Pigs, GPI-anchor transamidase component PIGS in Mus musculus (entries 1 to 154 of 309)

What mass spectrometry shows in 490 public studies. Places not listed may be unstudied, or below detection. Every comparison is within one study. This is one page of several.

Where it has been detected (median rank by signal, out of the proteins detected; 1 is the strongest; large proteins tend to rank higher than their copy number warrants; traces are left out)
* MIN6 cells	#600 of 5600 (2 studies, 190 to 1000)
* bone marrow inflammatory monocytes	#920 of 6700 (1 study)
* spermatocytes	#960 of 7000 (1 study)
* immortalized macrophages	#810 of 4900 (1 study)
* late 2-cell embryo	#970 of 5200 (2 studies, 710 to 1200)
* pancreatic epithelial cells	#990 of 5400 (1 study)
* proximal colon	#1100 of 5900 (1 study)
* liver-recruited macrophages	#930 of 4600 (1 study)
* ileum	#1100 of 6100 (1 study)
* late 1-cell embryo	#1000 of 5200 (2 studies, 760 to 1300)
* distal colon	#1100 of 6000 (1 study)
* MII oocytes	#1100 of 5200 (3 studies, 820 to 1100)
* full-grown oocytes	#940 of 3800 (2 studies, 870 to 1000)
* mixed forebrain culture	#880 of 3300 (1 study)
* mini-oocytes	#1200 of 6000 (1 study)
* oocytes and preimplantation embryos	#820 of 2600 (1 study)
* subcutaneous adipose tissue	#1500 of 8700 (1 study)
* preosteoclasts	#1200 of 5600 (1 study)
* cortical cultures	#1100 of 4200 (1 study)
* visceral adipose tissue	#1600 of 8700 (1 study)
* forebrain excitatory neurons	#1100 of 4700 (1 study)
* cortical cultures (Mus musculus with Human alphaherpesvirus 1)	#1100 of 4100 (1 study)
* J774A.1 cells	#1300 of 5900 (1 study)
* dorsal root ganglion macrophages	#750 of 1900 (1 study)
* Neuro-2a cells	#1300 of 5200 (4 studies, 890 to 1600)
* germinal vesicle oocytes	#1100 of 3800 (2 studies, 870 to 1400)
* lymph node fibroblastic reticular cells	#950 of 2800 (1 study)
* gonadal white adipocytes	#1600 of 7600 (1 study)
* astrocytes	#1500 of 6800 (2 studies, 140 to 2900)
* alveolar macrophages	#1200 of 4000 (1 study)
* cerebral microvessels	#880 of 2300 (1 study)
* gonadal white adipose tissue	#600 of 1000 (1 study)
* lung fibroblasts	#1600 of 7100 (1 study)
* AML cells	#1400 of 5600 (1 study)
* cultured microglia	#1600 of 7000 (1 study)
* small intestine epithelium	#1200 of 4200 (2 studies, 960 to 1500)
* LM3 cells	#1500 of 5800 (1 study)
* blood progenitor cells	#1800 of 8300 (1 study)
* fibroblasts	#1600 of 6400 (2 studies, 1500 to 1600)
* gastric epithelial cells	#1300 of 4400 (1 study)
* MH22a cells	#1600 of 6300 (1 study)
* activated CD4+ T cells	#1400 of 4600 (2 studies, 1300 to 1400)
* intestinal organoids	#1400 of 4600 (3 studies, 1300 to 1800)
* hematopoietic progenitor cells	#1700 of 6600 (1 study)
* hippocampal neurons	#1800 of 7300 (2 studies, 1700 to 1800)
* kidney tubules	#1600 of 6100 (2 studies, 1500 to 1800)
* intestinal epithelial cells	#1800 of 7300 (1 study)
* B16-F10 cells	#1800 of 7400 (1 study)
* colon epithelium (Mus musculus with Citrobacter rodentium)	#1700 of 6300 (1 study)
* Th17 cells	#1400 of 4600 (2 studies, 1300 to 1500)
* primary myoblasts	#1500 of 5000 (2 studies, 1300 to 1700)
* B16 cells	#1600 of 5600 (1 study)
* 2-cell embryo	#910 of 1800 (2 studies, 790 to 1000)
* round spermatids	#1700 of 6100 (2 studies, 1100 to 2200)
* pericytes	#1500 of 5000 (1 study)
* Th2 cells	#1800 of 7200 (2 studies, 1700 to 2000)
* CLU177 cells	#1400 of 4100 (1 study)
* cytotoxic T cells	#1800 of 6600 (5 studies, 1500 to 2000)
* metaphase II oocytes	#880 of 1600 (1 study)
* sperm	#1400 of 4200 (3 studies, 1300 to 1900)
* GT1-7 cells	#1300 of 3700 (1 study)
* Hoxb8-derived neutrophils	#1400 of 3900 (1 study)
* activated B cells	#2000 of 7800 (2 studies, 1800 to 2200)
* LLC cells	#1700 of 5500 (1 study)
* spinal cord macrophages	#2200 of 8400 (1 study)
* bone marrow-derived macrophages	#1900 of 6200 (8 studies, middle half 1700 to 2200)
* embryo	#1700 of 5400 (2 studies, 1100 to 2400)
* colon epithelial cells	#1600 of 4700 (5 studies, 1100 to 2100)
* diaphragm	#1900 of 6100 (1 study)
* 4-cell embryo	#1100 of 2000 (3 studies, 780 to 1200)
* Hepa 1-6 cells	#2100 of 7800 (1 study)
* Ba/F3 cells	#1700 of 4900 (3 studies, 1300 to 1700)
* Hoxb8 progenitor cells	#1700 of 4800 (1 study)
* splenic red pulp macrophages	#2000 of 6400 (1 study)
* BMA3.1A7 cells	#1800 of 5500 (1 study)
* embryonic fibroblasts	#2000 of 6500 (18 studies, middle half 1700 to 2100)
* bone marrow monocytes	#1600 of 4100 (1 study)
* 1-cell embryo	#1100 of 2000 (2 studies, 840 to 1400)
* IMG microglial cells	#2200 of 7700 (2 studies, 2000 to 2500)
* natural killer cells	#1700 of 4600 (2 studies, 1300 to 2200)
* bone marrow	#2000 of 6200 (3 studies, 1300 to 2700)
* embryo head	#2200 of 7400 (1 study)
* CD8+ T cells	#2100 of 6700 (11 studies, middle half 1800 to 2300)
* pancreatic islets	#2200 of 7200 (4 studies, 730 to 2700)
* gonadal adipose tissue	#2100 of 6400 (1 study)
* inhibitory forebrain neurons	#1600 of 3800 (1 study)
* MutuDC cells	#2100 of 6400 (1 study)
* T cells	#2000 of 6100 (3 studies, 1500 to 2400)
* glomeruli	#2600 of 9700 (1 study)
* brain endothelial cells	#1800 of 4900 (4 studies, 1800 to 2800)
* small intestine	#2000 of 6000 (2 studies, 1900 to 2200)
* large intestine	#2200 of 7300 (1 study)
* osteoclasts	#1500 of 3400 (1 study)
* hepatocytes	#2100 of 6600 (3 studies, 1200 to 2900)
* podocytes	#2000 of 5500 (2 studies, 1600 to 2300)
* C2C12 cells	#2100 of 6100 (2 studies, 1800 to 2300)
* EpH4 cells	#1100 of 1800 (1 study)
* spinal cord neural stem cells	#2000 of 5400 (1 study)
* C2C12 myotubes	#1700 of 3800 (3 studies, 1200 to 1800)
* dorsal root ganglion	#2400 of 7900 (3 studies, 2300 to 2500)
* ovary	#2300 of 6900 (2 studies, 1900 to 2700)
* cancer-associated fibroblasts	#2000 of 5500 (1 study)
* cardiac outflow tract	#2200 of 6200 (1 study)
* peritoneal macrophages	#2300 of 6800 (1 study)
* primary neurons	#2600 of 9200 (1 study)
* Pfa1 cells	#1700 of 4100 (1 study)
* B cells	#2300 of 6800 (2 studies, 2100 to 2400)
* hypothalamus	#2200 of 6300 (5 studies, 1500 to 3200)
* alveolar type 2 cells	#1700 of 3700 (1 study)
* liver endothelial cells	#1800 of 4100 (1 study)
* hepatoma cells	#2600 of 8600 (1 study)
* NIH-3T3 cells	#2000 of 4900 (5 studies, 1600 to 2700)
* spleen B cells	#2200 of 5900 (2 studies, 2000 to 2400)
* head	#2200 of 5800 (1 study)
* CD4+ T cells	#2400 of 7100 (7 studies, 1400 to 3800)
* forebrain	#2500 of 7600 (1 study)
* calvarial osteoblasts	#2000 of 4800 (1 study)
* naive CD8+ T cells	#2000 of 4700 (2 studies, 1500 to 2500)
* adipose tissue	#2400 of 6500 (1 study)
* colon (Mus musculus with Citrobacter rodentium)	#2000 of 4700 (1 study)
* T-cell blasts	#1900 of 4100 (1 study)
* microglia	#2300 of 6100 (8 studies, middle half 1900 to 2500)
* 8-cell embryo	#1400 of 2400 (3 studies, 840 to 1600)
* pancreatic cancer organoids	#2100 of 5100 (1 study)
* blastocyst	#2100 of 5100 (2 studies, 2000 to 2200)
* jejunum	#2200 of 5400 (3 studies, 1900 to 3100)
* thalamus	#2800 of 8800 (1 study)
* tenocytes	#2400 of 6200 (1 study)
* cerebellum	#2400 of 6300 (6 studies, 1900 to 3700)
* oocytes	#1800 of 3700 (3 studies, 1000 to 2300)
* mIMCD-3 cells	#2100 of 5100 (2 studies, 1700 to 2600)
* bEnd.3 cells	#2200 of 5300 (2 studies, 1800 to 2600)
* RAW264.7 cells	#2200 of 5500 (2 studies, 2100 to 2400)
* lineage-negative bone marrow cells	#1900 of 4000 (1 study)
* bone marrow-derived dendritic cells (Mus musculus with Murine coronavirus)	#1500 of 2600 (1 study)
* skin fibroblasts	#2200 of 5400 (1 study)
* cortico-hippocampal neurons	#1900 of 3800 (1 study)
* testis	#2300 of 5500 (8 studies, middle half 1900 to 2700)
* spleen	#2600 of 7000 (10 studies, middle half 2300 to 2800)
* blood myeloid cells	#2400 of 6000 (1 study)
* naive CD4+ T cells	#1800 of 3500 (4 studies, 990 to 2600)
* lens	#1700 of 3100 (2 studies)
* pancreas	#2700 of 7400 (2 studies, 2600 to 2800)
* spermatogonia	#2400 of 5900 (2 studies, 1800 to 3000)
* epididymal white adipose tissue	#2300 of 5500 (4 studies, 1600 to 3200)
* stomach	#2800 of 7700 (3 studies, 2000 to 2800)
* retinal progenitor cells	#2200 of 4700 (1 study)
* intestinal crypts	#1900 of 3800 (2 studies, 1000 to 2800)
* aorta	#2200 of 4600 (2 studies, 1700 to 2600)
* superior mesenteric artery	#1600 of 2400 (1 study)
* subcutaneous white adipose tissue	#2500 of 6100 (3 studies, 2100 to 3000)
* bone marrow-derived dendritic cells	#1700 of 2900 (2 studies, 1600 to 1900)
* immortalized bone marrow-derived macrophages	#2400 of 5700 (2 studies, 2300 to 2500)
* AML12 cells	#2400 of 5800 (2 studies, 2300 to 2600)